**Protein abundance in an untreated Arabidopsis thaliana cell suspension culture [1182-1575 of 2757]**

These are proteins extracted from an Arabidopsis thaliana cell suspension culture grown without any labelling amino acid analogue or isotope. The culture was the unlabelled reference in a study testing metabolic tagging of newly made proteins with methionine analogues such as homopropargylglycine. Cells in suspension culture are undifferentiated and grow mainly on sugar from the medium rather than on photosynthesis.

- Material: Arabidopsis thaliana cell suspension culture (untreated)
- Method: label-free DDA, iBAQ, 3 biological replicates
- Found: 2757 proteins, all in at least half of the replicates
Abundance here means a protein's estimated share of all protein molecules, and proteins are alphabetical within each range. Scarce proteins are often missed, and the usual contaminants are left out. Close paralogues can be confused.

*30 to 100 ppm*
- ABCB4/ABCB21, ABC transporter B family member 4
- ABCI6, ABC transporter I family member 6, chloroplastic
- ACP4, Acyl carrier protein 4, chloroplastic
- ADF2, Actin-depolymerizing factor 2
- AGP31, Non-classical arabinogalactan protein 31
- AHA1, ATPase 1, plasma membrane-type
- AHASS1, Acetolactate synthase small subunit 1, chloroplastic
- AHP2, Histidine-containing phosphotransfer protein 2
- AIG2B, Protein AIG2 B
- AKR4C8, Aldo-keto reductase family 4 member C8
- ALDH12A1, Delta-1-pyrroline-5-carboxylate dehydrogenase 12A1, mitochondrial
- ALDH7B4, Aldehyde dehydrogenase family 7 member B4
- ALY2, THO complex subunit 4B
- AOR, NADPH-dependent alkenal/one oxidoreductase, chloroplastic
- AP17, AP-2 complex subunit sigma
- AP4M, AP-4 complex subunit mu
- APP1, Aminopeptidase P1
- ARA1, L-arabinokinase
- ARP7, Actin-related protein 7
- AT1G02080, transcription regulators
- AT1G03110.1, Transducin/WD40 repeat-like superfamily protein
- At1g06840/CRLK1/At3g53590, Probable LRR receptor-like serine/threonine-protein kinase At1g06840
- At1g07830, ribosomal protein L29 family protein
- AT1G15420.1
- At1g15480, Pentatricopeptide repeat-containing protein At1g15480, mitochondrial
- At1g16350, Inosine-5'-monophosphate dehydrogenase 2
- At1g20370, Pseudouridine synthase family protein
- At1g20430, unknown protein
- AT1G21080, DNAJ heat shock N-terminal domain-containing protein
- At1g21900, Transmembrane emp24 domain-containing protein p24delta5
- At1g24095, Putative thiol-disulphide oxidoreductase DCC
- AT1G24240, Ribosomal protein L19 family protein
- AT1G25260.1, Ribosomal protein L10 family protein
- At1g26850, Probable methyltransferase PMT2
- At1g27090, glycine-rich protein
- AT1G29350, Kinase-related protein of unknown function (DUF1296)
- At1g35780, unknown protein
- AT1G36390.2, Co-chaperone GrpE family protein
- At1g41830, SKU5-similar 6
- AT1G44835, YbaK/aminoacyl-tRNA synthetase-associated domain
- At1g47710, Serpin-ZX
- AT1G50570, Calcium-dependent lipid-binding (CaLB domain) family protein
- At1g50920, Nucleolar GTP-binding protein 1
- AT1G52730, Transducin/WD40 repeat-like superfamily protein
- At1g55890, Small ribosomal subunit protein mS78 (rPPR3a)
- At1g56580, Protein of unknown function, DUF538
- At1g60070, AP-1 complex subunit gamma-2
- At1g61730, Probable transcription factor At1g61730
- AT1G62850, Class I peptide chain release factor
- AT1G65820, microsomal glutathione s-transferase, putative
- AT1G66070, Translation initiation factor eIF3 subunit
- At1g66680, S-adenosyl-L-methionine-dependent methyltransferases superfamily protein
- AT1G69250, Nuclear transport factor 2 (NTF2) family protein with RNA binding (RRM-RBD-RNP motifs) domain
- At1g72550, Phenylalanine--tRNA ligase beta subunit, cytoplasmic
- At1g74260, Probable phosphoribosylformylglycinamidine synthase, chloroplastic/mitochondrial
- AT1G74910.1, ADP-glucose pyrophosphorylase family protein
- At1g75280, Isoflavone reductase homolog P3
- At1g76810, eukaryotic translation initiation factor 2 (eIF-2) family protein
- AT1G78150, unknown protein
- At1g79990, Coatomer subunit beta'-1
- At2g01410, NHL domain-containing protein
- At2g02050, NADH dehydrogenase [ubiquinone] 1 beta subcomplex subunit 7
- At2g02160, Zinc finger CCCH domain-containing protein 17
- At2g03820, nonsense-mediated mRNA decay NMD3 family protein
- At2g05790, O-Glycosyl hydrolases family 17 protein
- At2g22230, Thioesterase superfamily protein
- At2g25950, Protein of unknown function (DUF1000)
- AT2G30200.2, catalytics
- At2g31410, unknown protein
- At2g38770, P-loop containing nucleoside triphosphate hydrolases superfamily protein
- At2g39270, Probable adenylate kinase 6, chloroplastic
- At2g39420, alpha/beta-Hydrolases superfamily protein
- At2g44640, FUNCTIONS IN: molecular_function unknown
- AT2G45990, unknown protein
- At2g47970, NPL4-like protein 2
- At3g02420, unknown protein
- At3g02760, Histidine--tRNA ligase, cytoplasmic
- At3g03980, NADPH-dependent aldehyde reductase-like protein, chloroplastic
- AT3G07480.1, 2Fe-2S ferredoxin-like superfamily protein
- AT3G07750.2, 3-5-exoribonuclease family protein
- At3g09890, Ankyrin repeat family protein
- AT3G11070.1, Outer membrane OMP85 family protein
- At3g12130, Zinc finger CCCH domain-containing protein 36
- At3g12180, Protein cornichon homolog 1
- AT3G12510.1, MADS-box family protein
- At3g15090, GroES-like zinc-binding alcohol dehydrogenase family protein
- AT3G18760, Translation elongation factor EF1B/ribosomal protein S6 family protein
- AT3G18860, transducin family protein / WD-40 repeat family protein
- At3g20790, NAD(P)-binding Rossmann-fold superfamily protein
- At3g21140, Pyridoxamine 5-phosphate oxidase family protein
- At3g22845, Transmembrane emp24 domain-containing protein p24beta3
- AT3G23570.1, alpha/beta-Hydrolases superfamily protein
- AT3G25150, Nuclear transport factor 2 (NTF2) family protein with RNA binding (RRM-RBD-RNP motifs) domain
- At3g25940, TFIIB zinc-binding protein
- At3g27570, Sucrase/ferredoxin-like family protein
- At3g44330, INVOLVED IN: protein processing
- At3g51000, alpha/beta-Hydrolases superfamily protein
- At3g51010, unknown protein
- At3g53560, Tetratricopeptide repeat (TPR)-like superfamily protein
- At3g53970, Probable proteasome inhibitor
- AT3G55220.1, Cleavage and polyadenylation specificity factor (CPSF) A subunit protein
- At3g56460, GroES-like zinc-binding alcohol dehydrogenase family protein
- AT3G57890, Tubulin binding cofactor C domain-containing protein
- At3g58140, Phenylalanine--tRNA ligase, chloroplastic/mitochondrial
- At3g58180, Deoxyhypusine hydroxylase
- At3g58660, Ribosomal protein L1p/L10e family
- At3g60450, Phosphoglycerate mutase family protein
- At3g62310, Probable pre-mRNA-splicing factor ATP-dependent RNA helicase DEAH2
- At3g62360, Carbohydrate-binding-like fold
- At3g62450, unknown protein
- AT4G05400, copper ion binding
- At4g11060, Single-stranded DNA-binding protein, mitochondrial
- At4g12340, copper ion binding
- AT4G12600, Ribosomal protein L7Ae/L30e/S12e/Gadd45 family protein
- At4g13780, Methionine--tRNA ligase, cytoplasmic
- At4g15770, RNA binding
- At4g17260, Lactate/malate dehydrogenase family protein
- AT4G18905, Transducin/WD40 repeat-like superfamily protein
- AT4G19150, Ankyrin repeat family protein
- AT4G22010.1, SKU5 similar 4
- At4g25900, Galactose mutarotase-like superfamily protein
- At4g27130/At1g54290, Protein translation factor SUI1 homolog 1
- AT4G30480.2, Tetratricopeptide repeat (TPR)-like superfamily protein
- At4g32260, ATPase, F0 complex, subunit B/B, bacterial/chloroplast
- At4g32285/At2g25430, Probable clathrin assembly protein At4g32285
- At4g32605, Mitochondrial glycoprotein family protein
- AT4G35785, RNA-binding (RRM/RBD/RNP motifs) family protein
- At4g36680, Small ribosomal subunit protein mL103 (rPPR7)
- AT4G37210, Tetratricopeptide repeat (TPR)-like superfamily protein
- AT4G39150, DNAJ heat shock N-terminal domain-containing protein
- At4g39280, Phenylalanine--tRNA ligase alpha subunit, cytoplasmic
- At4g39880, Ribosomal protein L23/L15e family protein
- AT5G05670, signal recognition particle binding
- At5g07340, Calnexin homolog 2
- AT5G08540.1, unknown protein
- AT5G09270, unknown protein
- At5g11560, catalytics
- At5g11580, Regulator of chromosome condensation (RCC1) family protein
- At5g14910, Heavy metal transport/detoxification superfamily protein
- AT5G15610, Proteasome component (PCI) domain protein
- At5g15980, Small ribosomal subunit protein mS81 (rPPR8)
- At5g16450, Putative 4-hydroxy-4-methyl-2-oxoglutarate aldolase 2
- At5g16930, AAA-type ATPase family protein
- AT5G17000, Zinc-binding dehydrogenase family protein
- AT5G18420, unknown protein
- At5g19300, At5g19300
- At5g19370, Rhodanese-like/PpiC domain-containing protein 12, chloroplastic
- At5g19485, transferases
- At5g19680, Protein phosphatase 1 regulatory inhibitor subunit PPP1R7 homolog
- AT5G19820.1, ARM repeat superfamily protein
- AT5G21060, Glyceraldehyde-3-phosphate dehydrogenase-like family protein
- AT5G36210.1, alpha/beta-Hydrolases superfamily protein
- At5g38840, SMAD/FHA domain-containing protein
- At5g46070, Guanylate-binding family protein
- At5g53070, Ribosomal protein L9/RNase H1
- AT5G53620, unknown protein
- AT5G54750, Transport protein particle (TRAPP) component
- AT5G56350.1, Pyruvate kinase family protein
- At5g57330, Galactose mutarotase-like superfamily protein
- At5g61970, signal recognition particle-related / SRP-related
- At5g66720, Probable protein phosphatase 2C 80
- AT5G66920.1, SKU5 similar 17
- ATP6-1/ATP6-2, ATP synthase subunit a-1
- atpE, ATP synthase epsilon chain, chloroplastic
- atpF, ATP synthase subunit b, chloroplastic
- AXS1, UDP-D-apiose/UDP-D-xylose synthase 1
- BETAA-AD, Beta-adaptin-like protein A
- BETAC-AD/BETAB-AD, Beta-adaptin-like protein C
- BHLH129, Transcription factor bHLH129
- BIG5, Brefeldin A-inhibited guanine nucleotide-exchange protein 5
- BRR2A, DExH-box ATP-dependent RNA helicase DExH12
- BTR1, Protein BTR1
- CAMTA3, Calmodulin-binding transcription activator 3
- CAP1, Cyclase-associated protein 1
- CARB, Carbamoyl phosphate synthase arginine-specific large chain, chloroplastic
- CAT1, Catalase-1
- CAT3, Catalase-3
- CHC2, Clathrin heavy chain 2
- CHLI1, Magnesium-chelatase subunit ChlI-1, chloroplastic
- CINV1, Alkaline/neutral invertase CINV1
- CKA4, Casein kinase II subunit alpha-4, chloroplastic
- CLO/GFL, 110 kDa U5 small nuclear ribonucleoprotein component CLO
- CLPB1, Chaperone protein ClpB1
- CLPC2, Chaperone protein ClpC2, chloroplastic
- CLPF, Clp protease adapter protein ClpF, chloroplastic
- CLPR2, ATP-dependent Clp protease proteolytic subunit-related protein 2, chloroplastic
- CML13, Probable calcium-binding protein CML13
- COX5B-1, Cytochrome c oxidase subunit 5b-1, mitochondrial
- CPEFG, Elongation factor G, chloroplastic
- CPN60B1, Chaperonin 60 subunit beta 1, chloroplastic
- CPX1, Coproporphyrinogen-III oxidase 1, chloroplastic
- CRT3, Calreticulin-3
- CSN1, COP9 signalosome complex subunit 1
- CYC1-2, Cytochrome c1 2, heme protein, mitochondrial
- CYP20-3, Peptidyl-prolyl cis-trans isomerase CYP20-3, chloroplastic
- CYS4, Cysteine proteinase inhibitor 4
- DCD, Bifunctional D-cysteine desulfhydrase/1-aminocyclopropane-1-carboxylate deaminase, mitochondrial
- DHAR1, Glutathione S-transferase DHAR1, mitochondrial
- DRG1/DRG2, Developmentally-regulated G-protein 1
- DRP1A, Phragmoplastin DRP1A
- DRP2B, Dynamin-2B
- EFTS, Elongation factor Ts, mitochondrial
- EIF(ISO)4G1, Eukaryotic translation initiation factor isoform 4G-1
- EIF(ISO)4G2, Eukaryotic translation initiation factor isoform 4G-2
- EMB1796, Pentatricopeptide repeat-containing protein At3g49240, mitochondrial
- EMB2360, Glutathione reductase, chloroplastic
- EMB514, Protein EMBRYO DEFECTIVE 514
- EML, Embryogenesis-like protein
- ENO3, Cytosolic enolase 3
- ENODL13, Early nodulin-like protein 13
- ERDJ2A, DnaJ protein ERDJ2A
- ERDJ3B, DnaJ protein ERDJ3B
- EREX, PX domain-containing protein EREX
- ERF1-2, Eukaryotic peptide chain release factor subunit 1-2
- FDH1, Formate dehydrogenase, chloroplastic/mitochondrial
- FKBP15-1, Peptidyl-prolyl cis-trans isomerase FKBP15-1
- FKBP65, Peptidyl-prolyl cis-trans isomerase FKBP65
- FMOGS-OX5, Flavin-containing monooxygenase FMO GS-OX5
- FSD1, Superoxide dismutase [Fe] 1, chloroplastic
- G6PD3, Glucose-6-phosphate 1-dehydrogenase 3, chloroplastic
- GAL1, Galactokinase
- GDCST, Aminomethyltransferase, mitochondrial
- GEBPL, GLABROUS1 enhancer-binding protein-like
- GET3A, ATPase GET3A
- GLDP1, Glycine dehydrogenase (decarboxylating) 1, mitochondrial
- GPT1/GPT2, Glucose-6-phosphate/phosphate translocator 1, chloroplastic
- GPX3, Probable glutathione peroxidase 3, mitochondrial
- GRXS12, Monothiol glutaredoxin-S12, chloroplastic
- GSTF8, Glutathione S-transferase F8, chloroplastic
- GYRBM, DNA gyrase subunit B, mitochondrial
- HAG2, Histone acetyltransferase type B catalytic subunit
- HAT, Zinc finger BED domain-containing protein DAYSLEEPER
- HEMB1, Delta-aminolevulinic acid dehydratase 1, chloroplastic
- HEMC, Porphobilinogen deaminase, chloroplastic
- HISN3, 1-(5-phosphoribosyl)-5-[(5-phosphoribosylamino)methylideneamino] imidazole-4-carboxamide isomerase HISN3, chloroplastic
- HISN8, Histidinol dehydrogenase, chloroplastic
- HMGS, Hydroxymethylglutaryl-CoA synthase
- HMT-2, Homocysteine S-methyltransferase 2
- HSK, Homoserine kinase
- HXK1, Hexokinase-1
- IMDH3, 3-isopropylmalate dehydrogenase 3, chloroplastic
- IMPDH, Inosine-5'-monophosphate dehydrogenase 1
- ISPH, 4-hydroxy-3-methylbut-2-enyl diphosphate reductase, chloroplastic
- ITPK1, Inositol-tetrakisphosphate 1-kinase 1
- KCR1, Very-long-chain 3-oxoacyl-CoA reductase 1
- KPHMT1, 3-methyl-2-oxobutanoate hydroxymethyltransferase 1, mitochondrial
- KPNB1, Importin subunit beta-1
- LACS4, Long chain acyl-CoA synthetase 4
- LGALDH, L-galactose dehydrogenase
- LHCB4.1, Chlorophyll a-b binding protein CP29.1, chloroplastic
- LTD, Protein LHCP TRANSLOCATION DEFECT
- MAP65-1, 65-kDa microtubule-associated protein 1
- MCM2, DNA replication licensing factor MCM2
- MCM7, DNA replication licensing factor MCM7
- MFP2, Peroxisomal fatty acid beta-oxidation multifunctional protein MFP2
- Mge1, GrpE protein homolog 1, mitochondrial
- MIC60, MICOS complex subunit MIC60, mitochondrial
- MOS11, Protein MODIFIER OF SNC1 11
- MPA1, Puromycin-sensitive aminopeptidase
- MPK4, Mitogen-activated protein kinase 4
- MS2, 5-methyltetrahydropteroyltriglutamate--homocysteine methyltransferase 2
- MT-CYB, Cytochrome b
- MTK, Methylthioribose kinase
- MTN1, 5'-methylthioadenosine nucleosidase
- MUR1, GDP-mannose 4,6 dehydratase 2
- MVD1, Diphosphomevalonate decarboxylase MVD1, peroxisomal
- NAA10, N-terminal acetyltransferase A complex catalytic subunit NAA10
- NAD9, NADH dehydrogenase [ubiquinone] iron-sulfur protein 3
- NBP35, Cytosolic Fe-S cluster assembly factor NBP35
- NCL, Sodium/calcium exchanger NCL
- ND2, NADH-ubiquinone oxidoreductase chain 2
- NHL3, NDR1/HIN1-like protein 3
- NIFU5, NifU-like protein 5, mitochondrial
- NMT1, Glycylpeptide N-tetradecanoyltransferase 1
- NOP2A, 25S rRNA (cytosine-C(5))-methyltransferase NOP2A
- NPF2.10, Protein NRT1/ PTR FAMILY 2.10
- NPF8.3, Protein NRT1/ PTR FAMILY 8.3
- NRPB3/NRPD3B, DNA-directed RNA polymerases II, IV and V subunit 3
- NUDT1, Nudix hydrolase 1
- NUDT3, Nudix hydrolase 3
- NUP1, Nuclear pore complex protein NUP1
- NUP155, Nuclear pore complex protein NUP155
- NUP50A, Nuclear pore complex protein NUP50A
- NUP62, Nuclear pore complex protein NUP62
- OEP61, Outer envelope protein 61
- ORP3C, Oxysterol-binding protein-related protein 3C
- OST1A, Dolichyl-diphosphooligosaccharide--protein glycosyltransferase subunit 1A
- OTC, Ornithine transcarbamylase, chloroplastic
- OTU2, OVARIAN TUMOR DOMAIN-containing deubiquitinating enzyme 2
- OXP1, 5-oxoprolinase 1
- P67, Pentatricopeptide repeat-containing protein At4g16390, chloroplastic
- PAB2, Polyadenylate-binding protein 2
- PAP2, Probable plastid-lipid-associated protein 2, chloroplastic
- PAP6, Plastid-lipid-associated protein 6, chloroplastic
- PATL4, Patellin-4
- PATL6, Patellin-6
- PBD1, Proteasome subunit beta type-2-A
- PCBER1, Phenylcoumaran benzylic ether reductase 1
- PCS1, Glutathione gamma-glutamylcysteinyltransferase 1
- PDIL1-6, Protein disulfide isomerase-like 1-6
- PDIL2-3, Protein disulfide-isomerase 2-3
- PDX11, Pyridoxal 5'-phosphate synthase subunit PDX1.1
- PEX22, Peroxisome biogenesis protein 22
- PFD3, Prefoldin subunit 3
- PFK5, ATP-dependent 6-phosphofructokinase 5, chloroplastic
- PHOS34, Universal stress protein PHOS34
- PHS1, Alpha-glucan phosphorylase 1
- PIMT1, Protein-L-isoaspartate O-methyltransferase 1
- PK, Pyridoxal kinase
- PMD1, Peroxisomal and mitochondrial division factor 1
- PMM, Phosphomannomutase
- PP2AB1, Serine/threonine protein phosphatase 2A 55 kDa regulatory subunit B alpha isoform
- PPA2, Soluble inorganic pyrophosphatase 2
- PPA4, Soluble inorganic pyrophosphatase 4
- PRMT3, Probable protein arginine N-methyltransferase 3
- PRP19A, Pre-mRNA-processing factor 19 homolog 1
- PRP39-1, Pre-mRNA-processing factor 39-1
- PRS5, Ribose-phosphate pyrophosphokinase 5, chloroplastic
- PTP1, Protein-tyrosine-phosphatase PTP1
- PUMP1, Mitochondrial uncoupling protein 1
- PUR5, Phosphoribosylformylglycinamidine cyclo-ligase, chloroplastic
- PUX2, Plant UBX domain-containing protein 2
- PXM16, Insulin-degrading enzyme-like 1, peroxisomal
- QPT, Nicotinate-nucleotide pyrophosphorylase [carboxylating], chloroplastic
- RABA1A, Ras-related protein RABA1a
- RABA2A, Ras-related protein RABA2a
- RABE1A, Ras-related protein RABE1a
- RANBP1B, Ran-binding protein 1 homolog b
- RBCS-2B/RBCS-3B, Ribulose bisphosphate carboxylase small subunit 2B, chloroplastic
- RBL15, Rhomboid-like protein 15
- RBP45C, Polyadenylate-binding protein RBP45C
- RBP47B/RBP47A, Polyadenylate-binding protein RBP47B
- RER3, Protein RETICULATA-RELATED 3, chloroplastic
- RGGA, RGG repeats nuclear RNA binding protein A
- RGTA1, Geranylgeranyl transferase type-2 subunit alpha 1
- RH11, DEAD-box ATP-dependent RNA helicase 11
- RH28, DEAD-box ATP-dependent RNA helicase 28
- RH3, DEAD-box ATP-dependent RNA helicase 3, chloroplastic
- RH5, DEAD-box ATP-dependent RNA helicase 5
- RHM1, Trifunctional UDP-glucose 4,6-dehydratase/UDP-4-keto-6-deoxy-D-glucose 3,5-epimerase/UDP-4-keto-L-rhamnose-reductase RHM1
- RPA3A, Replication protein A 14 kDa subunit A
- RPL21M, Large ribosomal subunit protein bL21m
- RPL3B, Large ribosomal subunit protein uL3m
- RPL9, Large ribosomal subunit protein bL9c
- RPN8A, 26S proteasome non-ATPase regulatory subunit 7 homolog A
- RPS17, Small ribosomal subunit protein uS17c
- RPS19C, Small ribosomal subunit protein eS19x
- rps3, Small ribosomal subunit protein uS3c
- RPS9C, Small ribosomal subunit protein uS4y
- RRL, Protein RETARDED ROOT GROWTH-LIKE
- RRP5, rRNA biogenesis protein RRP5
- RTNLB4, Reticulon-like protein B4
- RZ1A, Glycine-rich RNA-binding protein RZ1A
- RZ1C, Glycine-rich RNA-binding protein RZ1C
- S-ACP-DES1, Stearoyl-[acyl-carrier-protein] 9-desaturase 1, chloroplastic
- SAL1, 3'(2'),5'-bisphosphate nucleotidase 1
- SDRA, Short-chain dehydrogenase/reductase SDRA
- SEC13A, Protein transport protein SEC13 homolog A
- SEC23F, Protein transport protein SEC23 F
- SGPP, Haloacid dehalogenase-like hydrolase domain-containing protein Sgpp
- SGT1A, Protein SGT1 homolog A
- SHM2, Serine hydroxymethyltransferase 2, mitochondrial
- SMT2, 24-methylenesterol C-methyltransferase 2
- SOX, Sulfite oxidase
- SPS1, Sucrose-phosphate synthase 1
- SR34, Serine/arginine-rich-splicing factor SR34
- SS1, Starch synthase 1, chloroplastic/amyloplastic
- SSL10, Protein STRICTOSIDINE SYNTHASE-LIKE 10
- SVR3, Putative elongation factor TypA-like SVR3, chloroplastic
- SYP22, Syntaxin-22
- TAP46, PP2A regulatory subunit TAP46
- TIC22, Protein TIC 22, chloroplastic
- TMK3, Receptor-like kinase TMK3
- TMN12, Transmembrane 9 superfamily member 12
- TOC132, Translocase of chloroplast 132, chloroplastic
- TOC33, Translocase of chloroplast 33, chloroplastic
- TPS7, Probable alpha,alpha-trehalose-phosphate synthase [UDP-forming] 7
- TSB1/TSB2, Tryptophan synthase beta chain 1, chloroplastic
- TUBB5, Tubulin beta-5 chain
- U2AF35B/U2AF35A, Splicing factor U2af small subunit B
- UBA2, Ubiquitin-activating enzyme E1 2
- UBC13/UBC7, Ubiquitin-conjugating enzyme E2 13
- UEV1A, Ubiquitin-conjugating enzyme E2 variant 1A
- URH1, Uridine nucleosidase 1
- VAC14, Protein VAC14 homolog
- VHA-B2, V-type proton ATPase subunit B2
- VIP1, Transcription factor VIP1
- VPS2.1, Vacuolar protein sorting-associated protein 2 homolog 1
- VPS2.2, Vacuolar protein sorting-associated protein 2 homolog 2
- VPS32.1/VPS32.2, Vacuolar protein sorting-associated protein 32 homolog 1
- VSR1, Vacuolar-sorting receptor 1
- WDR12, Ribosome biogenesis protein WDR12 homolog
- WLIM1, LIM domain-containing protein WLIM1
- YKT61, VAMP-like protein YKT61